Pitrm1 (Presequence protease, mitochondrial), Rattus norvegicus

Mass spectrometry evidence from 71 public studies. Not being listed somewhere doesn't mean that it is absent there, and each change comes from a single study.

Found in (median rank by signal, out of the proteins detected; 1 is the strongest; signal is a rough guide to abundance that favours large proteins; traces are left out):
• R28 cells | #95 of 4200 (1 study)
• cardiomyocyte-neuron co-culture | #270 of 2500 (1 study)
• left ventricle | #510 of 5400 (1 study)
• INS-1 cells | #510 of 5000 (1 study)
• right ventricle | #570 of 5300 (1 study)
• right atrium | #600 of 5700 (1 study)
• left atrium | #620 of 5600 (1 study)
• heart primordium | #870 of 7200 (1 study)
• heart left ventricle | #670 of 3300 (4 studies, 420 to 1300)
• primitive heart tube | #1000 of 7100 (1 study)
• astrocytes | #740 of 3700 (1 study)
• Sertoli cells | #830 of 4400 (1 study)
• cardiomyocytes | #810 of 4000 (3 studies, 360 to 1500)
• neurointermediate lobe of pituitary | #1100 of 7400 (2 studies, 1000 to 1300)
• INS-1E cells | #1100 of 6300 (2 studies, 810 to 1500)
• kidney tubules | #1200 of 5900 (1 study)
• spermatocytes | #990 of 4300 (1 study)
• spermatids | #1100 of 4200 (1 study)
• glomerulus | #1300 of 6200 (1 study)
• heart | #1200 of 4200 (9 studies, middle half 690 to 1500)
• cardiac fibroblasts | #960 of 2800 (1 study)
• liver | #1100 of 3700 (7 studies, 310 to 1900)
• NR8383 cells | #1500 of 6000 (1 study)
• RCS cells | #1100 of 3400 (1 study)
• ovary | #960 of 2400 (1 study)
• bone marrow mesenchymal stromal cells | #1700 of 7300 (1 study)
• trigeminal ganglion | #1400 of 4800 (1 study)
• kidney | #1600 of 6200 (4 studies, 1500 to 2000)
• atrial cardiomyocytes | #1300 of 4400 (1 study)
• cortical neurons | #1600 of 4700 (1 study)
• cochlea | #1000 of 2000 (1 study)
• submandibular gland | #1600 of 4700 (1 study)
• thymus | #1500 of 3800 (1 study)
• nucleus accumbens | #1900 of 5900 (2 studies, 1800 to 2100)
• frontal cortex | #2000 of 5800 (2 studies, 1800 to 2100)
• cultured neuronal cells | #2000 of 6300 (1 study)
• hippocampus | #1800 of 4800 (7 studies, 1400 to 3000)
• prostate | #1800 of 3900 (1 study)
• medial prefrontal cortex | #1900 of 4500 (1 study)
• brain | #2300 of 6100 (2 studies, 1900 to 2700)
• cerebral cortex | #1900 of 3900 (1 study)
• medial amygdala | #2200 of 4500 (1 study)
• PC12 cells | #2100 of 3700 (2 studies, 1600 to 2500)
• oligodendrocyte precursor cells | #2100 of 3400 (1 study)
• spinal cord | #3000 of 6700 (2 studies, 2800 to 3200)
• skeletal muscle | #2300 of 3400 (1 study)
• cerebellar white matter | #2800 of 4900 (1 study)
• cerebellum molecular layer | #3300 of 5100 (1 study)
• testis | #3400 of 5600 (1 study)

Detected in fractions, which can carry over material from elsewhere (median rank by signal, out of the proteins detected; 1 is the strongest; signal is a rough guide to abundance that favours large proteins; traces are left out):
• INS-1E cells, membranes | #830 of 9300 (1 study)
• L6 myoblasts, membranes | #900 of 6200 (1 study)
• right ventricle, mitochondria | #590 of 2500 (1 study)
• frontal cortex, synaptosomes | #1200 of 6700 (1 study)

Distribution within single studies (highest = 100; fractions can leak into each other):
• kidney 100, skeletal muscle 56, testis 39, lung 31
• fractions of INS-1E cells: membranes 100, whole 51, nucleus 21, cytoplasm 5

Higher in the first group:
• angiotumoroids of primary rat breast tumor cells co-cultured with adipose-derived microvascular fragments in low-attachment culture vs spheroids of rat adipose-derived microvascular fragments grown in low-attachment culture | angiotumoroid (tumor cells plus microvascular fragments) vs microvascular fragment spheroid | 1.5× (n=4)
• membrane-enriched fraction of rat L6 myoblast cell line differentiated into myotubes | 7-day myotubes vs undifferentiated myoblasts | 1.4× (n=3)

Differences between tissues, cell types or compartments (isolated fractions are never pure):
• Rattus norvegicus INS-1E cells | cytoplasm vs total lysate | 12× lower (n=3)
• Rattus norvegicus INS-1E cells | membrane fraction vs total lysate | 1.6× higher (n=3)
• Rattus norvegicus INS-1E cells | nucleus vs total lysate | 2.6× lower (n=3)
• heart tissue of rats | left atrium vs left ventricle | 1.5× lower (n=3)
• Rattus norvegicus | lung vs kidney | 3.4× lower (n=4)
• Rattus norvegicus | leg muscle vs kidney | 1.7× lower (n=4)
• Rattus norvegicus | testis vs kidney | 2.5× lower (n=4)